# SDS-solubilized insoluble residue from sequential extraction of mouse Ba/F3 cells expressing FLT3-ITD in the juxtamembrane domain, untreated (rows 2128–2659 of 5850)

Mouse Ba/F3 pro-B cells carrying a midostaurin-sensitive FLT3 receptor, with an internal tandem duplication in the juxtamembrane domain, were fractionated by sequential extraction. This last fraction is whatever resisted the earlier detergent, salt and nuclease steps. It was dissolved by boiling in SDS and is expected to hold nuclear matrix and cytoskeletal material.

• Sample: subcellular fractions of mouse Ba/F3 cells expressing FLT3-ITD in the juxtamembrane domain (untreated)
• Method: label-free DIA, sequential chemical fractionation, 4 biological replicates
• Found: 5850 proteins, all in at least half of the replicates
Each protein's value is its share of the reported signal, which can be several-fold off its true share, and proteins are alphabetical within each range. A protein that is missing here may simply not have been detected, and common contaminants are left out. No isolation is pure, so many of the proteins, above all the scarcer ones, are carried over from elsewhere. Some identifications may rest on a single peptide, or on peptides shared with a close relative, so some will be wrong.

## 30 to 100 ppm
• 0610012G03Rik
• Abcb10
• Abcc4
• Acadl
• Acadsb
• Acap1
• Acbd3
• Acbd5
• Acd
• Acot13
• Acot8
• Acot9
• Acsl1
• Actb
• Actn4
• Actr1a
• Actr5
• Ago2
• Agpat2
• Agpat5
• Ahdc1
• Aip
• Akap8
• Akr1b1
• Aldh9a1
• Alg2
• Alg3
• Alyref2
• Anapc7
• Angpt1
• Angptl2
• Ankle2
• Anln
• Anxa5
• Ap2b1
• Ap2m1
• Apmap
• Arf5
• Arfgap1
• Arfip1
• Arhgap11a
• Arhgap4
• Arhgap6
• Arid1b
• Arid4a
• Arid4b
• Arl3
• Armc1
• Arrb2
• Asf1b
• Asna1
• Asns
• Atf1
• Atf2
• Atp6v0d1
• Atp6v1a
• Atp6v1e1
• Atr
• Aurka
• Bag5
• Bag6
• Baz2a
• Bckdha
• Bcl7a
• Blm
• Bmp2k
• Bola1
• Bpnt1
• Brca1
• Brcc3
• Brms1l
• C1galt1
• C1galt1c1
• Camk2g
• Cant1
• Cap1
• Carm1
• Casp3
• Cast
• Cbr4
• Ccdc22
• Ccdc71
• Ccna2
• Ccnb1
• Ccnb2
• Ccsmst1
• Cd2bp2
• Cd68
• Cdc16
• Cdca7l
• Cdk2
• Cdkn2aipnl
• Cenph
• Cenpl
• Cenpn
• Cenpp
• Cenps
• Cenpu
• Cers2
• Cetn2
• Cfap20
• Chchd2
• Chd1l
• Chmp1a
• Chmp2a
• Clns1a
• Clybl
• Cmc2
• Cmpk1
• Cmss1
• Cndp2
• Cnot2
• Cnot3
• Cnot9
• Commd2
• Coro1c
• Cox20
• Crkl
• Ctbp1
• Ctbp2
• Ctdnep1
• Cul3
• Cwf19l1
• Cyp51a1
• Daxx
• Dbi
• Dcaf7
• Dcp1a
• Ddx20
• Dhrs13
• Dhx35
• Diaph3
• Dnajb1
• Dnajc1
• Dnajc16
• Dnajc2
• Dnm3
• Dot1l
• Dpm3
• Dpysl2
• Ecpas
• Ecsit
• Eif5b
• Elf1
• Elmsan1
• Elovl1
• Elovl5
• Emc10
• Emsy
• Endod1
• Eno3
• Epb41
• Eps15l1
• Erap1
• Ercc2
• Erg28
• Eri1
• Erp44
• Ess2
• Etv6
• Evi2b
• Exog
• Ezr
• Fam114a2
• Fam49b
• Fam50a
• Farsa
• Farsb
• Fbxo28
• Fdxr
• Fech
• Fgfr1op
• Fis1
• Flywch1
• Fth1
• G3bp2
• G6pdx
• Galnt6
• Gata1
• Gatad1
• Gcc2
• Get4
• Gimap1
• Gins1
• Gls
• Gng2
• Golga4
• Golph3
• Golt1b
• Gps1
• Gramd4
• Grb2
• Grpel1
• Gse1
• Gtf2b
• Gtf2e1
• Gtf2e2
• Gtf2f2
• Gtf2h1
• Gtf2h2
• Hcfc2
• Hdgfl2
• Heatr3
• Hexb
• Hmmr
• Hmox1
• Hspa13
• Hspa14
• Iars
• Iars2
• Ifitm2
• Igf1r
• Igfbp4
• Impad1
• Ing1
• Ing4
• Ing5
• Ino80
• Ino80c
• Ints14
• Ipo4
• Ipo7
• Irak3
• Irf2bp1
• Kdm4b
• Kdm4c
• Kdm5a
• Kif18b
• Kif4
• Kin
• Kmt2a
• Kpna4
• Kti12
• Lactb
• Lamp2
• Larp4b
• Lclat1
• Lias
• Llgl1
• Lrch1
• Lrpap1
• Lsm12
• Lsm14a
• Lss
• Lta4h
• Maip1
• Mapk15
• Mar-05
• Mau2
• Mbnl3
• Mcl1
• Mdm1
• Med17
• Med30
• Med4
• Med8
• Men1
• Metap1
• Metap2
• Mettl16
• Mettl7a1
• Mff
• Mgrn1
• Micos10
• Mis12
• Mllt1
• Mocs3
• Mospd1
• Mpc1
• Mphosph6
• Mpp6
• Mrpl11
• Mrpl13
• Mrpl15
• Mrpl19
• Mrpl22
• Mrpl28
• Mrpl34
• Mrpl44
• Mrpl47
• Mrpl53
• Mrpl9
• Mrps21
• Mrps22
• Mrps24
• Mrps30
• Mrps33
• Msl2
• Msmo1
• Mtpap
• Mycbp
• Mydgf
• Myl12a
• Myo1c
• Naa50
• Nampt
• Ncapg2
• Ncf4
• Ncoa4
• Ncstn
• Ndufa9
• Ndufaf1
• Ndufaf3
• Ndufb9
• Nedd1
• Nelfcd
• Nfkb2
• Nfrkb
• Nfs1
• Nipsnap2
• Nol12
• Npat
• Npc2
• Nptn
• Nsd3
• Nt5c
• Nthl1
• Ntmt1
• Nudcd2
• Ogfod3
• Ola1
• Olfr293
• Pak2
• Parp2
• Patz1
• Pbk
• Pcca
• Pck2
• Pcnt
• Pdcd5
• Pdcd6
• Pdia5
• Pdss1
• Pfdn1
• Phc3
• Phf20l1
• Phykpl
• Pi4k2a
• Pi4ka
• Picalm
• Pigg
• Pin1
• Pip4k2a
• Pip4p2
• Pla2g4a
• Plek
• Pmpca
• Poglut1
• Pol
• Pola1
• Pola2
• Polb
• Pold3
• Poldip2
• Pole
• Pole3
• Polr2f
• Pon3
• Ppa2
• Pphln1
• Ppm1d
• Ppm1g
• Ppp6r3
• Prim1
• Prim2
• Prkdc
• Prpsap1
• Psma2
• Psma4
• Psma6
• Psmb4
• Psmb6
• Ptcd3
• Ptges2
• Ptk2b
• Ptpn4
• Ptpre
• Pum2
• Purb
• Rab11b
• Rad18
• Rars2
• Rbm26
• Rbm27
• Rbm33
• Rbm4b
• Rcor2
• Reep4
• Reep5
• Rhot2
• Rnf130
• Rngtt
• Rnh1
• Rnpc3
• Rsbn1l
• Rsl24d1
• Rybp
• S100a11
• S100a4
• Sae1
• Scaf1
• Scaf8
• Sco1
• Scyl1
• Sdhc
• Sec24a
• Sec31a
• Sep-01
• Sep-11
• Sfswap
• Sgo2
• Sh3bgrl
• Sigmar1
• Sike1
• Sinhcaf
• Sirt7
• Slc16a1
• Slc27a4
• Slc30a5
• Slc35a4
• Slc39a8
• Slc4a1ap
• Slc9a3r1
• Slk
• Slmap
• Smap1
• Smim4
• Snx1
• Snx2
• Soat1
• Sod2
• Sp2
• Spice1
• Spn
• Spr
• Sqstm1
• Srcap
• Stat1
• Stau1
• Stim2
• Stub1
• Stx18
• Stx4
• Stx8
• Sucla2
• Sugp1
• Sumo2
• Supt7l
• Suv39h2
• Syne1
• Tada1
• Tada2b
• Tada3
• Taf12
• Taf15
• Taf2
• Taf6l
• Tal1
• Tars
• Tars2
• Tbl1x
• Tcf12
• Tent2
• Timeless
• Timmdc1
• Tmem161a
• Tmf1
• Toe1
• Tpd52l2
• Tram1
• Trappc3
• Trappc8
• Trim27
• Trim56
• Trip11
• Trip13
• Trmt2a
• Tsg101
• Tsr1
• Tssc4
• Ttc13
• Ttc21b
• Tubb3
• Ubap2
• Ube2g2
• Ube2s
• Ubp1
• Ufd1
• Uggt1
• Uqcc2
• Use1
• Usf2
• Usp5
• Uxs1
• Uxt
• Vamp4
• Vamp8
• Vkorc1
• Vmp1
• Vps26a
• Vps29
• Vps35
• Vps36
• Vps39
• Vps4b
• Vwa3a
• Vwa5a
• Wac
• Wars
• Wbp4
• Wdr1
• Wdr70
• Wwox
• Xpot
• Xrcc1
• Xrcc6
• Yeats2
• Yif1b
• Ythdf1
• Ythdf3
• Zc3h15
• Zdhhc6
• Zfc3h1
• Zfp263
• Zfp384
• Zfpl1
• Zfpm1
• Zmpste24
• Znf281
• Znf687
• Znf830
• Zw10